# Lipid differences between cerebellum and cerebral cortex in aged mice [1-137 of 275]

Cerebellum and cerebral cortex were dissected from the same saline-perfused 92-week-old male and female C57BL/6N mice, and their lipids were compared by reversed-phase LC-MS in positive ion mode. The cerebellum contains substantial white matter, whereas the cortex is mostly grey matter.

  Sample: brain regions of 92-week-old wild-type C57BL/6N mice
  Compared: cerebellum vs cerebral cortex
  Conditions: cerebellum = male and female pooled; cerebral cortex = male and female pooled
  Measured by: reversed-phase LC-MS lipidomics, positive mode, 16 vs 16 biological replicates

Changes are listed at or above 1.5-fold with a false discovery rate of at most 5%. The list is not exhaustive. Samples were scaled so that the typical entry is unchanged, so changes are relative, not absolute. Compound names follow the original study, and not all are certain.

Of 667 compounds tested, 166 were higher and 109 lower in “cerebellum” than in “cerebral cortex”.

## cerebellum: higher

| molecule | fold change |
| --- | --- |
| LPC 26:0 | 44x |
| PC 41:0 | 40x |
| PC O-42:2 or PC P-42:1 | 29x |
| HexCer 18:1;O2/24:1 | 22x |
| LPC 26:1 | 21x |
| DG 18:1_26:1 | 18x |
| PC 43:0 | 18x |
| PC 46:1 | 17x |
| PC 46:2 | 17x |
| PC 44:0 | 15x |
| PC O-38:1 | 13x |
| CL 32:0_36:2 | 12x |
| PC 45:5 | 11x |
| HexCer 18:0;O2/26:1 | 9.3x |
| PC 26:1_20:4 | 9.1x |
| PC 42:0 | 8.6x |
| LPC 23:0 | 8.4x |
| PE P-18:0_22:0 or PE O-18:1_22:0 | 8x |
| PS 24:0_18:1 | 7.2x |
| PC 44:1 | 6.7x |
| PC O-44:5 or PC P-44:4 | 6.6x |
| PC 16:0_24:0 | 6.1x |
| PC 46:4 | 5.9x |
| LPC 24:0 | 5.7x |
| Cer 18:2;O2/24:0 | 5.2x |
| PE O-38:0 | 5x |
| LPC 20:2 | 4.8x |
| PC 46:12 | 4.7x |
| PC 43:1 | 4.6x |
| LPC O-18:2 | 4.5x |
| LPC 24:1 | 4.2x |
| DG 20:0_20:4 | 4.1x |
| PC 43:2 | 4x |
| PC 44:2 | 4x |
| LPC O-18:1 | 3.9x |
| PI 36:5 | 3.9x |
| DG 34:2 | 3.8x |
| PE O-39:1 or PE P-39:0 | 3.8x |
| PC 46:7 | 3.8x |
| PS 18:0_20:1 | 3.8x |
| PC 24:0_20:4 | 3.7x |
| DG 24:0_18:1 | 3.7x |
| TG 18:1_18:1_22:4 | 3.6x |
| LPC 20:1 | 3.5x |
| TG 18:1_22:6_22:6 | 3.5x |
| DG 16:0_22:6 | 3.4x |
| PE P-37:1 or PE O-37:2 | 3.4x |
| PC 48:1 | 3.4x |
| TG 58:4 | 3.4x |
| HexCer 17:1;O3/24:0;O | 3.3x |
| DG 18:1_20:1 | 3.2x |
| PC 18:1_24:1 | 3.2x |
| CE 22:6 | 3.1x |
| PC O-36:2 or PC P-36:1 | 3.1x |
| DG 17:0_18:1 | 3x |
| PC 43:4 | 3x |
| PE P-39:1 or PE O-39:2 | 3x |
| DG 18:1_24:1 | 3x |
| DG 18:1_18:1 | 3x |
| PE P-39:2 or PE O-39:3 | 3x |
| LPC 22:0 | 3x |
| PC 22:0_20:3 | 2.9x |
| PC 16:0_22:0 | 2.9x |
| PE 18:1_22:1 | 2.8x |
| HexCer 18:0;O2/24:0 | 2.8x |
| DG 17:0_20:4 | 2.8x |
| PC 24:0_18:1 | 2.8x |
| PC 23:0_18:1 | 2.8x |
| PC 33:1 | 2.7x |

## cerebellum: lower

| molecule | fold change |
| --- | --- |
| PC 54:5 | 14x |
| Cer 18:2;O2/18:0 | 13x |
| PE O-40:4 | 11x |
| PE O-32:0 | 5.8x |
| PC O-35:7 or PC P-35:6 | 5x |
| PC P-38:6 or PC O-38:7 | 4.9x |
| SM 40:4;O3 | 4.9x |
| SHexCer 18:1;O2/22:1;O | 4.3x |
| TG 16:0_16:0_20:4 | 3.7x |
| PC O-42:4 or PC P-42:3 | 3.7x |
| PE P-18:0_24:5 or PE O-18:1_24:5 | 3.5x |
| PE O-40:8 | 3.5x |
| PE 18:1_20:3 | 3.4x |
| PC 44:8 | 3.4x |
| Cer 18:2;O2/20:0 | 3.3x |
| Cer 18:2;O2/21:0 | 3.3x |
| PC O-25:6 or PC P-25:5 | 3.2x |
| HexCer 18:2;O2/20:0 | 3.1x |
| SM 39:1;O2 | 3.1x |
| Cer 18:1;O2/21:0 | 3x |
| PC 41:5 | 2.8x |
| PC P-40:7 or PC O-40:8 | 2.8x |
| PC 16:0_22:4 | 2.7x |
| PC 56:7 | 2.7x |
| Cer 40:1;O2 | 2.6x |
| PC O-32:0 | 2.6x |
| SM 18:2;O2/18:0 | 2.6x |
| PC 52:4 | 2.6x |
| PC 58:10 | 2.6x |
| PS 38:6 | 2.5x |
| PC 35:5 | 2.5x |
| PE O-36:4 or PE P-36:3 | 2.5x |
| PG 16:0_16:0 | 2.5x |
| PE 18:0_22:4 | 2.4x |
| HexCer 18:1;O2/24:2 | 2.4x |
| PC 38:4 | 2.4x |
| PC 56:10 | 2.4x |
| Cer 18:1;O2/24:3 | 2.3x |
| PE 18:0_24:4 | 2.3x |
| Sphingosine 20:1 | 2.3x |
| PI 40:8 | 2.3x |
| HexCer 18:2;O2/23:0 | 2.3x |
| PE 38:7 | 2.2x |
| PC 37:7 | 2.2x |
| Cer 18:2;O2/24:1 | 2.2x |
| TG 16:0_20:4_22:6 | 2.2x |
| PC 16:1_20:4 | 2.1x |
| HexCer 18:1;O2/26:5 | 2.1x |
| PI 38:3 | 2x |
| Cer 37:1;O2 | 2x |
| PS 18:0_22:4 | 2x |
| PG 38:6 | 2x |
| SHexCer 18:1;O2/24:2 | 2x |
| HexCer 18:2;O2/18:0 | 2x |
| PC 54:7 | 2x |
| PS 39:6 | 2x |
| PC 52:5 | 1.9x |
| PE 40:7 | 1.9x |
| LPC 20:4 | 1.9x |
| Cer 41:1;O2 | 1.9x |
| LPE 17:0 | 1.9x |
| PC 16:0_17:0 | 1.9x |
| PC O-30:0 | 1.9x |
| TG 14:0_16:1_20:4 | 1.9x |
| CAR 14:0 | 1.8x |
| PS 42:10 | 1.8x |
| PC 37:0 | 1.8x |
| PE 16:1_22:6 | 1.8x |

Species higher in the cerebellum are dominated by very-long-chain lipids such as LPC 26:0, PC 41:0, PC 44:0 and the galactosylceramide-type HexCer 18:1;O2/24:1, typical of myelin. The same lipids are even higher in medulla and pons, consistent with a white-matter signature rather than something unique to the cerebellum.